== Mus musculus Slc25a46 Mitochondrial outer membrane protein SLC25A46 ==

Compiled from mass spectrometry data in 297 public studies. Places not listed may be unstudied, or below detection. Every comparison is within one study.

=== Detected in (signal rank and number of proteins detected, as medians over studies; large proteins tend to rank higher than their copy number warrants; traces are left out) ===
- hippocampal neurons; no. 1400 of 8000 (1 study)
- dentate gyrus; no. 1100 of 3800 (2 studies, 720 to 1500)
- prefrontal cortex; no. 1500 of 5600 (4 studies, 1500 to 1700)
- gastric epithelial cells; no. 1400 of 4400 (1 study)
- ventral tegmental area; no. 1300 of 3200 (1 study)
- cortex; no. 1700 of 5400 (2 studies, 1600 to 1800)
- thalamus; no. 2200 of 8800 (1 study)
- hypothalamus; no. 1900 of 6300 (5 studies, 1500 to 2100)
- cerebral cortex; no. 1800 of 5600 (12 studies, middle half 1400 to 2200)
- cerebellum; no. 1900 of 6000 (7 studies, 1300 to 2600)
- cardiomyocytes; no. 1900 of 5800 (2 studies, 1300 to 2400)
- hippocampus; no. 1700 of 4500 (37 studies, middle half 1400 to 1900)
- frontal cortex; no. 1900 of 5400 (2 studies, 1500 to 2200)
- brain; no. 2000 of 5700 (36 studies, middle half 1600 to 2800)
- right atrium; no. 2000 of 5500 (2 studies, 1800 to 2100)
- kidney glomerulus; no. 2500 of 8800 (1 study)
- hepatocytes; no. 2300 of 7100 (2 studies, 1900 to 2600)
- left atrium; no. 2000 of 5300 (2 studies, 1900 to 2100)
- heart left ventricle; no. 2000 of 5000 (3 studies, 1600 to 2000)
- spinal cord; no. 2100 of 5300 (2 studies)
- heart; no. 1900 of 4100 (27 studies, middle half 1400 to 2300)
- hippocampal graft (Homo sapiens with Mus musculus); no. 2500 of 7600 (1 study)
- striatum; no. 2100 of 5200 (8 studies, middle half 1500 to 2300)
- left ventricle; no. 2000 of 4800 (5 studies, 1200 to 2400)
- olfactory bulb; no. 2100 of 5200 (2 studies, 1900 to 2300)
- brainstem; no. 2100 of 5000 (2 studies, 2000 to 2100)
- right ventricle; no. 2100 of 4900 (3 studies, 2100 to 2200)
- corpus callosum; no. 2200 of 5100 (2 studies, 2100 to 2200)
- kidney; no. 2500 of 5800 (17 studies, middle half 2300 to 3100)
- bone marrow inflammatory monocytes; no. 2700 of 6700 (1 study)
- diaphragm; no. 2600 of 6100 (1 study)
- C2C12 cells; no. 2800 of 7200 (1 study)
- primary neurons; no. 3200 of 9200 (1 study)
- brown adipose tissue; no. 2300 of 4700 (7 studies, 1700 to 3600)
- medial prefrontal cortex; no. 1600 of 2400 (1 study)
- late 2-cell embryo; no. 2400 of 5200 (2 studies, 2200 to 2700)
- retina; no. 2800 of 6700 (4 studies, 1900 to 5100)
- heart infarct border zone; no. 1800 of 2900 (1 study)
- soleus muscle; no. 2400 of 4900 (4 studies, 2200 to 2400)
- NIH-3T3 cells; no. 2600 of 5700 (1 study)
- late 1-cell embryo; no. 2600 of 5200 (2 studies, 2500 to 2600)
- muscle; no. 2100 of 3500 (1 study)
- cortico-hippocampal neurons; no. 2200 of 3800 (1 study)
- B16-F10 cells; no. 3100 of 7400 (1 study)
- spinal cord stem cell cultures; no. 3300 of 7700 (1 study)
- skeletal muscle; no. 3000 of 6200 (2 studies, 2100 to 3800)
- mixed forebrain culture; no. 2200 of 3300 (1 study)
- cultured hippocampal neurons; no. 2600 of 4400 (1 study)
- immortalized bone marrow-derived macrophages; no. 2800 of 5100 (1 study)
- cortical astrocytes; no. 3200 of 6500 (1 study)
- MII oocytes; no. 2900 of 5200 (2 studies, 2600 to 3200)
- neural retina; no. 2900 of 5300 (1 study)
- thoracic aorta; no. 3600 of 7900 (1 study)
- colon epithelial cells; no. 3300 of 6800 (3 studies, 3300 to 3800)
- hippocampal CA pyramidal cell layer; no. 2500 of 3800 (1 study)
- cortical neurons; no. 3300 of 6500 (4 studies, 2500 to 4100)
- CD4+ T cells; no. 3600 of 7200 (2 studies, 3300 to 3900)
- epididymal white adipose tissue; no. 3500 of 6700 (2 studies, 2400 to 4600)
- circle of Willis; no. 2700 of 4000 (1 study)
- forebrain; no. 3700 of 7600 (1 study)
- subcutaneous adipose tissue; no. 4000 of 8700 (1 study)
- naive CD4+ T cells; no. 2900 of 4500 (1 study)
- adipose tissue; no. 3500 of 6500 (1 study)
- liver; no. 3300 of 5700 (33 studies, middle half 2900 to 3700)
- dorsal root ganglion; no. 3900 of 7900 (3 studies, 1200 to 4500)
- kidney tubules; no. 3400 of 6100 (2 studies, 3000 to 3900)
- quadriceps muscle; no. 3100 of 4700 (2 studies, 2500 to 3700)
- hepatoma cells; no. 4200 of 8600 (1 study)
- natural killer cells; no. 3100 of 4600 (1 study)
- T cells; no. 3500 of 6100 (1 study)
- spleen; no. 4200 of 8500 (4 studies, 2200 to 5800)
- visceral adipose tissue; no. 4200 of 8700 (1 study)
- lung; no. 3500 of 5900 (2 studies, 2500 to 4500)
- embryonic fibroblasts; no. 4000 of 7500 (6 studies, 1900 to 5600)
- glomerulus; no. 3700 of 6300 (3 studies, 3400 to 4300)
- jejunum; no. 4100 of 7600 (2 studies, 3600 to 4600)
- brain endothelial cells; no. 3500 of 5500 (3 studies, 710 to 3700)
- NSC-34 cells; no. 3700 of 6300 (1 study)
- pancreatic islets; no. 4300 of 8400 (3 studies, 2100 to 4800)
- splenic red pulp macrophages; no. 3900 of 6400 (1 study)
- N9 microglia; no. 4000 of 6300 (1 study)
- IMG microglial cells; no. 4300 of 7300 (1 study)
- CD8+ T cells; no. 4400 of 7400 (4 studies, 3200 to 5200)
- colon; no. 4800 of 8800 (3 studies, 1800 to 5700)
- peritoneal macrophages; no. 4300 of 6800 (1 study)
- stomach; no. 4700 of 8000 (2 studies, 3800 to 5600)
- sciatic nerve; no. 4400 of 7100 (2 studies, 4000 to 4800)
- glomeruli; no. 5200 of 9700 (1 study)
- gonadal white adipocytes; no. 4600 of 7600 (1 study)
- intestinal epithelial cells; no. 4600 of 7300 (1 study)
- ML-1 cells; no. 4700 of 7000 (1 study)
- hematopoietic progenitor cells; no. 4600 of 6600 (1 study)
- cultured microglia; no. 4900 of 7000 (1 study)
- pancreas; no. 5200 of 7900 (1 study)
- fibroblasts; no. 5300 of 7900 (1 study)
- thymus; no. 5500 of 8000 (1 study)
- spinal cord macrophages; no. 5700 of 8400 (1 study)

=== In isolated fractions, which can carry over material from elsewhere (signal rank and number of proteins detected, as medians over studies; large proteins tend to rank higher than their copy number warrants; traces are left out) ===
- retina, membranes; no. 220 of 4200 (1 study)
- hippocampus, autophagic vesicles; no. 360 of 1800 (1 study)
- prefrontal cortex, synaptic membranes; no. 470 of 3100 (1 study)
- forebrain, integral membranes; no. 410 of 1900 (1 study)
- brain, membranes; no. 650 of 4300 (2 studies, 610 to 690)
- urinary bladder, integral membranes; no. 470 of 1800 (1 study)
- heart, mitochondria; no. 640 of 3000 (1 study)
- striatum, synaptic membranes; no. 610 of 2700 (2 studies, 570 to 640)
- hippocampus, synaptic membranes; no. 770 of 2900 (1 study)
- brain, synaptic vesicles; no. 810 of 3100 (1 study)
- heart, membranes; no. 1100 of 4900 (1 study)
- brown adipose tissue, mitochondria; no. 1000 of 4300 (1 study)
- cerebral cortex, synaptosomes; no. 1500 of 6400 (2 studies, 1300 to 1600)
- hippocampus, synaptosomes; no. 1300 of 5000 (3 studies)
- striatum, synaptosomes; no. 1700 of 7800 (1 study)
- cerebral cortex, synaptoneurosomes; no. 2000 of 8600 (1 study)

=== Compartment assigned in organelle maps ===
- mitochondrion; cortical neurons, primary neurons, liver

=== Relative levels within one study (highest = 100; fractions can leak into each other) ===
- brain 100, kidney 57, liver 34
- brain 100, kidney 58, liver 49
- brain 100, heart 68, stomach 31, large intestine 29, down to spleen 25
- dorsal spinal cord 100, dorsal root ganglion 41, paw skin 12

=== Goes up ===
- 4 weeks vs 1 week of age — brain of C57BL/6J mice — 2.3x (n=9)
- CD3/CD28 activation for 24 h vs non-stimulated, empty vector — primary CD4+ T cells from mice transduced with an empty vector — 1.6x (n=4)
- CYLD-deficient vs wild-type, day 3 of reprogramming — mouse embryonic fibroblasts and early iPSC colonies during reprogramming with Yamanaka factors — 1.7x (n=3)
- Elp3 knockout vs control, both DMSO — mouse EPP2 pancreatic cancer cells with doxycycline-induced Cas9 — 1.6x (n=5)
- Ctu1 knockout vs control, both with 50 nM rapamycin — mouse EPP2 pancreatic cancer cells with doxycycline-induced Cas9 — 1.7x (n=5)
- Elp3 knockout vs control, both with 50 nM rapamycin — mouse EPP2 pancreatic cancer cells with doxycycline-induced Cas9 — 1.9x (n=5)
- 50 nM rapamycin (40 h) vs DMSO in Ctu1 knockout cells — mouse EPP2 pancreatic cancer cells with doxycycline-induced Cas9 — 1.6x (n=5)
- 4 weeks vs 1 week of age — kidney of C57BL/6J mice — 1.9x (n=10)
- DEN-induced tumor vs nontumor tissue of DEN-treated mice — mitochondria isolated from liver of adult C3H/HeJ mice — 2.5x (n=9)
- round spermatids vs late diplotene spermatocytes — sorted male germ cells from mouse testis — 2.5x (n=3)
- cold (5 °C) vs thermoneutral (30 °C), 3 weeks — subcutaneous white adipose tissue of male C57BL/6J mice — 1.6x (n=5)

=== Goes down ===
- TLR9 ligand added vs none, in wild-type B cells stimulated with anti-IgM and anti-CD40 — splenic CD23+ B cells from mice, purified and stimulated in vitro — 2.7x (n=4)
- TLR9 ligand added vs none, in Rock1 knockout B cells stimulated with anti-IgM and anti-CD40 — splenic CD23+ B cells from mice, purified and stimulated in vitro — 2.5x (n=4)
- anti-IgM + anti-CD40 (40 h) vs naive — B cells purified from lymph nodes of adult C57BL/6 mice — 1.5x (n=3)
- CD3/CD28 stimulation for 48 h vs not stimulated, Foxk1 knockout — CD8+ T cells from wild-type mice — 2x (n=4)
- wild-type C. rodentium-attached cells (6 dpi) vs uninfected — EpCAM+ colonic epithelial cells sorted from distal colon of C57BL/6 mice — 2x (n=3)
- CRM12 C. rodentium-attached cells (6 dpi) vs uninfected — EpCAM+ colonic epithelial cells sorted from distal colon of C57BL/6 mice — 1.6x (n=3)
- heterozygous Chchd10 mutant knock-in vs wild type — heart tissue of mice — 1.7x (n=4)
- Rbm20 P635L knock-in vs wild type — NP-40 soluble fraction of left ventricles of 14-17 week old mice — 1.7x (n=6)
- Rbm20 R636Q knock-in vs wild type — NP-40 soluble fraction of left ventricles of 14-17 week old mice — 1.8x (n=6)
- 6-AN/Cys@ZIF-8 (24 h) vs untreated — mouse Hepa1-6 hepatoma cells — 1.5x (n=4)
- wild-type Citrobacter rodentium infection vs uninfected — intestinal epithelial cells isolated from the colon of mice — 1.4x (n=2)
- hepatocyte Tsc1 knockout with RagA GTP vs wild type — livers of adult female mice after 24 h fasting — 1.4x (n=4)
- advanced NASH (fibrotic) vs normal — liver of mice — 2.7x (n=8)
- hepatocyte-specific Atg7 knockout vs control — cytoplasmic fraction of livers from 3-month-old C57BL/6 mice — 2.2x
- Pkp2 conditional knockout vs control — right ventricle of mice — 1.7x (n=5)

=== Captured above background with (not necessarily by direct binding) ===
- astrocyte TurboID pull-down vs tdTomato control pull-down, both PBS-injected — streptavidin pull-downs of biotinylated proteins from cortex of adult mice with astrocyte-specific AAV expression — 2.7x (n=3)
- Advillin-Cre TurboID vs Cre-negative control, both given biotin water — streptavidin pull-downs from plantar paw skin of adult mice fed biotin water — quantified only in TurboID peripheral terminals (n=9)

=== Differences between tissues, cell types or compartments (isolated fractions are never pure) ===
- isolated brain endothelial cells vs full brain tissue — Mus musculus — 3.3x lower (n=4)
- cerebellum vs hippocampus, males — Mus musculus synaptic membranes — 1.6x lower (n=4)
- dorsal spinal cord vs dorsal root ganglia — Mus musculus — 2.5x higher (n=6)
- kidney vs brain — Mus musculus — 1.8x lower (n=2)
- kidney vs brain — Mus musculus — 1.7x lower (n=2)
- liver vs brain — Mus musculus — 2.9x lower (n=2)
- liver vs brain — Mus musculus — 2x lower (n=2)

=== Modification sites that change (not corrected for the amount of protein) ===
- S35 phosphorylation (Q9CQS4): ERRα knockout vs wild type — hearts of 15-week-old male FVB mice — 9.7x lower (n=5)
- S35 phosphorylation (Q9CQS4): enalapril and metoprolol vs saline, in sham-operated mice — left ventricle tissue of adult mice — 3x lower (n=6)
- S61 phosphorylation (Q9CQS4): TNF vs untreated, both insulin-stimulated — mouse 3T3-L1 adipocytes differentiated in culture — 3.1x lower (n=4)
- T45 phosphorylation (Q9CQS4): ERRα knockout vs wild type — hearts of 15-week-old male FVB mice — 7.8x lower (n=5)
- Y64 phosphorylation (Q9CQS4): insulin (100 nM, 10 min) vs no insulin, in dexamethasone-treated cells — mouse 3T3-L1 adipocytes differentiated in culture — 1.8x higher (n=4)